thyA (Thymidylate synthase), Bacteroides thetaiotaomicron

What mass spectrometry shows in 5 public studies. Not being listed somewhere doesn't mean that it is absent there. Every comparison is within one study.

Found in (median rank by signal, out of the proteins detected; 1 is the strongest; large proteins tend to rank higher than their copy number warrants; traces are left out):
cultured cells | rank 890 of 1900 (4 studies, 780 to 990)
cultured cells (Bacteroides thetaiotaomicron with Agathobacter rectalis) | rank 960 of 2000 (1 study)

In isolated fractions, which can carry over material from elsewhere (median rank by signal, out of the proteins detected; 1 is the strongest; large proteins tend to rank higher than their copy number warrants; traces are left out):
cultured cells, membranes | rank 590 of 3200 (1 study)

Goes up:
BT1221 (G6PDH) deletion vs wild type, in whole cells of Bacteroides thetaiotaomicron VPI-5482: 1.6× (n=6)